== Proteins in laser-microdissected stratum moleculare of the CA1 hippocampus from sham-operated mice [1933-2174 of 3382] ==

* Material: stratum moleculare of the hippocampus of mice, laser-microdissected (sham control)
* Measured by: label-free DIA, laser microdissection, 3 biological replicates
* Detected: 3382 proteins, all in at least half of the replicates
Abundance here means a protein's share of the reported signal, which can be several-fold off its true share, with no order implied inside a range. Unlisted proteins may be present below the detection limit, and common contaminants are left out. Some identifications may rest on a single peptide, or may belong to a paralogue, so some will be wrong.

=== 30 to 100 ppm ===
Aamdc (Mth938 domain-containing protein) [Q8R0P4]; Abcb7 (Iron-sulfur clusters transporter ABCB7, mitochondrial) [Q61102]; Abcf1 (ATP-binding cassette sub-family F member 1) [Q6P542]; Abhd12 (Lysophosphatidylserine lipase ABHD12) [Q99LR1]; Abraxas2 (BRISC complex subunit Abraxas 2) [Q3TCJ1]; Acaca (Acetyl-CoA carboxylase 1) [Q5SWU9]; Actr10 (Actin-related protein 10) [Q9QZB7]; Actr1a (Alpha-centractin) [P61164]; Adap2 (Arf-GAP with dual PH domain-containing protein 2) [Q8R2V5]; Adgrb2 (Adhesion G protein-coupled receptor B2) [Q8CGM1]; Adprh (ADP-ribosylhydrolase ARH1) [P54923]; Aff3 (AF4/FMR2 family member 3) [P51827]; Agfg2 (Arf-GAP domain and FG repeat-containing protein 2) [Q80WC7]; Agpat3 (1-acyl-sn-glycerol-3-phosphate acyltransferase gamma) [Q9D517]; Akt3 (RAC-gamma serine/threonine-protein kinase) [Q9WUA6].
Aldh3a2 (Aldehyde dehydrogenase family 3 member A2) [P47740]; Anxa4 (Annexin A4) [P97429]; Aplp2 (Amyloid beta precursor like protein 2) [Q06335]; Arfgap1 (ADP-ribosylation factor GTPase-activating protein 1) [Q9EPJ9]; Arhgef12 (Rho guanine nucleotide exchange factor 12) [Q8R4H2]; Arhgef9 (Rho guanine nucleotide exchange factor 9) [Q3UTH8]; Asphd2 (Aspartate beta-hydroxylase domain-containing protein 2) [Q80VP9]; Ate1 (Arginyl-tRNA--protein transferase 1) [Q9Z2A5]; Atl2 (Atlastin-2) [Q6PA06]; Bcas3 (BCAS3 microtubule associated cell migration factor) [Q8CCN5]; Bcl2l2 (Bcl-2-like protein 2) [P70345]; Birc6 (Dual E2 ubiquitin-conjugating enzyme/E3 ubiquitin-protein ligase BIRC6) [O88738]; Blmh (Bleomycin hydrolase) [Q8R016]; Blvrb (Flavin reductase (NADPH)) [Q923D2]; Brca2 (Breast cancer type 2 susceptibility protein homolog) [P97929].
Bri3bp (BRI3-binding protein) [Q8BXV2]; Brsk2 (Serine/threonine-protein kinase BRSK2) [Q69Z98]; Ca14 (Carbonic anhydrase 14) [Q9WVT6]; Cacnb3 (Voltage-dependent L-type calcium channel subunit beta-3) [P54285]; Camkk1 (Calcium/calmodulin-dependent protein kinase kinase 1) [Q8VBY2]; Cars1 (Cysteine--tRNA ligase, cytoplasmic) [Q9ER72]; Ccdc22 (Coiled-coil domain-containing protein 22) [Q9JIG7]; Ccny (Cyclin-Y) [Q8BGU5]; Ccs (Copper chaperone for superoxide dismutase) [Q9WU84]; Ccsap (Centriole, cilia and spindle-associated protein) [Q8QZT2]; Cd200 (OX-2 membrane glycoprotein) [O54901]; Cd44 (CD44 antigen) [P15379]; Cd82 (CD82 antigen) [P40237]; Cdh10 (Cadherin-10) [P70408]; Cdipt (CDP-diacylglycerol--inositol 3-phosphatidyltransferase) [Q8VDP6].
Cdkl5 (Cyclin-dependent kinase-like 5) [Q3UTQ8]; Chchd4 (Mitochondrial intermembrane space import and assembly protein 40) [Q8VEA4]; Chm (Rab proteins geranylgeranyltransferase component A 1) [Q9QXG2]; Chmp2a (Charged multivesicular body protein 2a) [Q9DB34]; Clec16a (Protein CLEC16A) [Q80U30]; Clic4 (Chloride intracellular channel protein 4) [Q9QYB1]; Clint1 (Clathrin interactor 1) [Q99KN9]; Clvs1 (Clavesin-1) [Q9D4C9]; Cnn3 (Calponin-3) [Q9DAW9]; Coa3 (Cytochrome c oxidase assembly factor 3 homolog, mitochondrial) [Q9D2R6]; Col4a4 (Collagen alpha-4(IV) chain) [Q9QZR9]; Copg2 (Coatomer subunit gamma-2) [Q9QXK3]; Cops2 (COP9 signalosome complex subunit 2) [P61202]; Coq6 (Ubiquinone biosynthesis monooxygenase COQ6, mitochondrial) [Q8R1S0]; Coq7 (NADPH-dependent 3-demethoxyubiquinone 3-hydroxylase, mitochondrial) [P97478].
Cpne7 (Copine-7) [Q0VE82]; Cpt1a (Carnitine O-palmitoyltransferase 1, liver isoform) [P97742]; Crkl (Crk-like protein) [P47941]; Cryab (Alpha-crystallin B chain) [P23927]; Cryzl1 (Quinone oxidoreductase-like protein 1) [Q921W4]; Csnk2b (Casein kinase II subunit beta) [P67871]; Ddah2 (Putative hydrolase DDAH2) [Q99LD8]; Ddx6 (Probable ATP-dependent RNA helicase DDX6) [P54823]; Dhx57/Dhx36 (Putative ATP-dependent RNA helicase DHX57) [Q6P5D3]; Dhx9 (ATP-dependent RNA helicase A) [O70133]; Dip2a (Disco-interacting protein 2 homolog A) [Q8BWT5]; Dnaja4 (DnaJ homolog subfamily A member 4) [Q9JMC3]; Dnajb11 (DnaJ homolog subfamily B member 11) [Q99KV1]; Dnajc5 (DnaJ homolog subfamily C member 5) [P60904]; Dnajc7 (DnaJ homolog subfamily C member 7) [Q9QYI3].
Dock9 (Dedicator of cytokinesis protein 9) [Q8BIK4]; Dsp (Desmoplakin) [E9Q557]; Ech1 (Delta(3,5)-Delta(2,4)-dienoyl-CoA isomerase, mitochondrial) [O35459]; Eci2 (Enoyl-CoA delta isomerase 2) [Q9WUR2]; Eef1akmt1 (EEF1A lysine methyltransferase 1) [Q9CY45]; Efl1 (Elongation factor-like GTPase 1) [Q8C0D5]; Ehd1 (EH domain-containing protein 1) [Q9WVK4]; Eif3i (Eukaryotic translation initiation factor 3 subunit I) [Q9QZD9]; Eif3l (Eukaryotic translation initiation factor 3 subunit L) [Q8QZY1]; Eipr1 (EARP and GARP complex-interacting protein 1) [Q8K0G5]; Elavl1 (ELAV-like protein 1) [P70372]; Emc1 (ER membrane protein complex subunit 1) [Q8C7X2]; Emc8 (ER membrane protein complex subunit 8) [O70378]; Emd (Emerin) [O08579]; Endod1 (Endonuclease domain-containing 1 protein) [Q8C522].
Endog (Endonuclease G, mitochondrial) [O08600]; Ensa (Alpha-endosulfine) [P60840]; Ephb2 (Ephrin type-B receptor 2) [P54763]; Eprs1 (Bifunctional glutamate/proline--tRNA ligase) [Q8CGC7]; Erlin2 (Erlin-2) [Q8BFZ9]; Etf1 (Eukaryotic peptide chain release factor subunit 1) [Q8BWY3]; F3 (Tissue factor) [P20352]; Faah (Fatty-acid amide hydrolase 1) [O08914]; Faf1 (FAS-associated factor 1) [P54731]; Fam162a (Protein FAM162A) [Q9D6U8]; Farsa (Phenylalanine--tRNA ligase alpha subunit) [Q8C0C7]; Farsb (Phenylalanine--tRNA ligase beta subunit) [Q9WUA2]; Fbl (rRNA 2'-O-methyltransferase fibrillarin) [P35550]; Fis1 (Mitochondrial fission 1 protein) [Q9CQ92]; Gaa (Lysosomal alpha-glucosidase) [P70699].
Gabrg2 (Gamma-aminobutyric acid receptor subunit gamma-2) [P22723]; Galk1 (Galactokinase) [Q9R0N0]; Gapvd1 (GTPase-activating protein and VPS9 domain-containing protein 1) [Q6PAR5]; Gfus (GDP-L-fucose synthase) [P23591]; Ggct (Gamma-glutamylcyclotransferase) [Q9D7X8]; Gmds (GDP-mannose 4,6 dehydratase) [Q8K0C9]; Gng4 (Guanine nucleotide-binding protein G(I)/G(S)/G(O) subunit gamma-4) [P50153]; Gpc4 (Glypican-4) [P51655]; Gpr37 (Prosaposin receptor GPR37) [Q9QY42]; Gprc5b (G-protein coupled receptor family C group 5 member B) [Q923Z0]; Gpt2 (Alanine aminotransferase 2) [Q8BGT5]; Grk2 (Beta-adrenergic receptor kinase 1) [Q99MK8]; Habp4 (Intracellular hyaluronan-binding protein 4) [Q9JKS5]; Hgs (Hepatocyte growth factor-regulated tyrosine kinase substrate) [Q99LI8]; Hint3 (Adenosine 5'-monophosphoramidase HINT3) [Q9CPS6].
Hip1r (Huntingtin-interacting protein 1-related protein) [Q9JKY5]; Hnrnpc (Heterogeneous nuclear ribonucleoproteins C1/C2) [Q9Z204]; Hp1bp3 (Heterochromatin protein 1-binding protein 3) [Q3TEA8]; Hspb1 (Heat shock protein beta-1) [P14602]; Hyou1 (Hypoxia up-regulated protein 1) [Q9JKR6]; Inf2 (Inverted formin-2) [Q0GNC1]; Itga6 (Integrin alpha-6) [Q61739]; Itgav (Integrin alpha-V) [P43406]; Itgb1 (Integrin beta-1) [P09055]; Jph1 (Junctophilin-1) [Q9ET80]; Katnal1 (Katanin p60 ATPase-containing subunit A-like 1) [Q8K0T4]; Kcnab1 (Voltage-gated potassium channel subunit beta-1) [P63143]; Kctd4 (BTB/POZ domain-containing protein KCTD4) [Q9D7X1]; Kctd6 (BTB/POZ domain-containing protein KCTD6) [Q8BNL5]; Kpna1 (Importin subunit alpha-5) [Q60960].
Kpna3 (Importin subunit alpha-4) [O35344]; Lars1 (Leucine--tRNA ligase, cytoplasmic) [Q8BMJ2]; Lars2 (Probable leucine--tRNA ligase, mitochondrial) [Q8VDC0]; Lsm3 (U6 snRNA-associated Sm-like protein LSm3) [P62311]; Mark3 (MAP/microtubule affinity-regulating kinase 3) [Q03141]; Matr3 (Matrin-3) [Q8K310]; Mmut (Methylmalonyl-CoA mutase, mitochondrial) [P16332]; Mpc1 (Mitochondrial pyruvate carrier 1) [P63030]; Mrpl24 (Large ribosomal subunit protein uL24m) [Q9CQ06]; Mrpl4 (Large ribosomal subunit protein uL4m) [Q9DCU6]; Mrps28 (Small ribosomal subunit protein bS1m) [Q9CY16]; Mrps34 (Small ribosomal subunit protein mS34) [Q9JIK9]; Mrps5 (Small ribosomal subunit protein uS5m) [Q99N87]; Mtco1 (Cytochrome c oxidase subunit 1) [P00397]; Mtdh (Protein LYRIC) [Q80WJ7].
Mtx2 (Metaxin-2) [O88441]; Myef2 (Myelin expression factor 2) [Q8C854]; Naca (Nascent polypeptide-associated complex subunit alpha, muscle-specific form) [P70670]; Ndel1 (Nuclear distribution protein nudE-like 1) [Q9ERR1]; Nedd4l (E3 ubiquitin-protein ligase NEDD4-like) [Q8CFI0]; Nlrx1 (NLR family member X1) [Q3TL44]; Nmral1 (NmrA-like family domain-containing protein 1) [Q8K2T1]; Nol3 (Nucleolar protein 3) [Q9D1X0]; Nrp1 (Neuropilin-1) [P97333]; Nucks1 (Nuclear ubiquitous casein and cyclin-dependent kinase substrate 1) [Q80XU3]; Oxsr1 (Serine/threonine-protein kinase OSR1) [Q6P9R2]; Pcyox1 (Prenylcysteine oxidase 1) [Q9CQF9]; Pcyox1l (Prenylcysteine oxidase 1-like) [Q8C7K6]; Pde4d (3',5'-cyclic-AMP phosphodiesterase 4D) [Q01063]; Pdpr (Pyruvate dehydrogenase phosphatase regulatory subunit, mitochondrial) [Q7TSQ8].
Pfas (Phosphoribosylformylglycinamidine synthase) [Q5SUR0]; Plbd2 (Putative phospholipase B-like 2) [Q3TCN2]; Plcg1 (1-phosphatidylinositol 4,5-bisphosphate phosphodiesterase gamma-1) [Q62077]; Plch2 (1-phosphatidylinositol 4,5-bisphosphate phosphodiesterase eta-2) [A2AP18]; Plxnb1 (Plexin-B1) [Q8CJH3]; Pnpla8 (Calcium-independent phospholipase A2-gamma) [Q8K1N1]; Ppm1f (Protein phosphatase 1F) [Q8CGA0]; Prps2 (Ribose-phosphate pyrophosphokinase 2) [Q9CS42]; Prrc2a (Protein PRRC2A) [Q7TSC1]; Psmd7 (26S proteasome non-ATPase regulatory subunit 7) [P26516]; Ptges2 (Prostaglandin E synthase 2) [Q8BWM0]; Ptpre (Receptor-type tyrosine-protein phosphatase epsilon) [P49446]; Rab12 (Ras-related protein Rab-12) [P35283]; Rab15 (Ras-related protein Rab-15) [Q8K386]; Ralgapa1 (Ral GTPase-activating protein subunit alpha-1) [Q6GYP7].
Rbm3 (RNA-binding protein 3) [O89086]; Rbmxl1 (RNA binding motif protein, X-linked-like-1) [Q91VM5]; Rin1 (Ras and Rab interactor 1) [Q921Q7]; Rmdn3 (Regulator of microtubule dynamics protein 3) [Q3UJU9]; Robo1 (Roundabout homolog 1) [O89026]; Rpl14 (Large ribosomal subunit protein eL14) [Q9CR57]; Rpl3 (Large ribosomal subunit protein uL3) [P27659]; Rpl36a (Large ribosomal subunit protein eL42) [P83882]; Rpn2 (Dolichyl-diphosphooligosaccharide--protein glycosyltransferase subunit 2) [Q9DBG6]; Rps12 (Small ribosomal subunit protein eS12) [P63323]; Rptor (Regulatory-associated protein of mTOR) [Q8K4Q0]; Rragd/Rragc (Ras-related GTP-binding protein D) [Q7TT45]; Scg2 (Secretogranin-2) [Q03517]; Scrn3 (Secernin-3) [Q3TMH2]; Sdhd (Succinate dehydrogenase [ubiquinone] cytochrome b small subunit, mitochondrial) [Q9CXV1].
Sec13 (Protein SEC13 homolog) [Q9D1M0]; Sec14l2 (SEC14-like protein 2) [Q99J08]; Serbp1 (SERPINE1 mRNA-binding protein 1) [Q9CY58]; Set (Protein SET) [Q9EQU5]; Sh2b1 (SH2B adapter protein 1) [Q91ZM2]; Shmt2 (Serine hydroxymethyltransferase, mitochondrial) [Q9CZN7]; Slc20a1 (Sodium-dependent phosphate transporter 1) [Q61609]; Slc22a17 (Solute carrier family 22 member 17) [Q9D9E0]; Slc22a23 (Solute carrier family 22 member 23) [Q3UHH2]; Slc30a9 (Proton-coupled zinc antiporter SLC30A9, mitochondrial) [Q5IRJ6]; Slc6a7 (Sodium-dependent proline transporter) [Q6PGE7]; Slc7a8 (Large neutral amino acids transporter small subunit 2) [Q9QXW9]; Slc9a7 (Sodium/hydrogen exchanger 7) [Q8BLV3]; Slirp (SRA stem-loop-interacting RNA-binding protein, mitochondrial) [Q9D8T7]; Snrnp70 (U1 small nuclear ribonucleoprotein 70 kDa) [Q62376].
Snrpf (Small nuclear ribonucleoprotein F) [P62307]; Snx2 (Sorting nexin-2) [Q9CWK8]; Sorbs2 (Sorbin and SH3 domain-containing protein 2) [Q3UTJ2]; Specc1 (Cytospin-B) [Q5SXY1]; Sra1 (Steroid receptor RNA activator 1) [Q80VJ2]; Srpk2 (SRSF protein kinase 2) [O54781]; Ssr4 (Translocon-associated protein subunit delta) [Q62186]; Stk39 (STE20/SPS1-related proline-alanine-rich protein kinase) [Q9Z1W9]; Syne1 (Nesprin-1) [Q6ZWR6]; Tars2 (Threonine--tRNA ligase, mitochondrial) [Q3UQ84]; Tbc1d17 (TBC1 domain family member 17) [Q8BYH7]; Tesc (Calcineurin B homologous protein 3) [Q9JKL5]; Tfam (Transcription factor A, mitochondrial) [P40630]; Thbs4 (Thrombospondin-4) [Q9Z1T2]; Timm50 (Mitochondrial import inner membrane translocase subunit TIM50) [Q9D880].
Tjp1 (Tight junction protein 1) [P39447]; Tmem160 (Transmembrane protein 160) [Q9D938]; Tprg1l (Tumor protein p63-regulated gene 1-like protein) [Q9DBS2]; Trappc10 (Trafficking protein particle complex subunit 10) [Q3TLI0]; Trappc9 (Trafficking protein particle complex subunit 9) [Q3U0M1]; Tsn (Translin) [Q62348]; Txndc12 (Thioredoxin domain-containing protein 12) [Q9CQU0]; Ubxn1 (UBX domain-containing protein 1) [Q922Y1]; Usp7 (Ubiquitin carboxyl-terminal hydrolase 7) [Q6A4J8]; Vars1 (Valine--tRNA ligase) [Q9Z1Q9]; Vcam1 (Vascular cell adhesion protein 1) [P29533]; Vps13c (Intermembrane lipid transfer protein VPS13C) [Q8BX70]; Vps45 (Vacuolar protein sorting-associated protein 45) [P97390]; Vps4b (Vacuolar protein sorting-associated protein 4B) [P46467]; Xkr4 (XK-related protein 4) [Q5GH67].
Xpo1 (Exportin-1) [Q6P5F9]; Zfand2b (AN1-type zinc finger protein 2B) [Q91X58].